Oryza sativa Os06g0142700 Cytochrome c oxidase subunit Vb

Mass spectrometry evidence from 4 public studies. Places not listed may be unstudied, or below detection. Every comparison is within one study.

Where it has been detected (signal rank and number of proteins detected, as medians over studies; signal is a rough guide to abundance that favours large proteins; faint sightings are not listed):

- cultured cells  rank 1400 of 1900 (1 study)
- seed  rank 2500 of 6000 (1 study)
- shoot  rank 3000 of 4300 (1 study)
- leaf  rank 4000 of 7700 (2 studies, 3100 to 4900)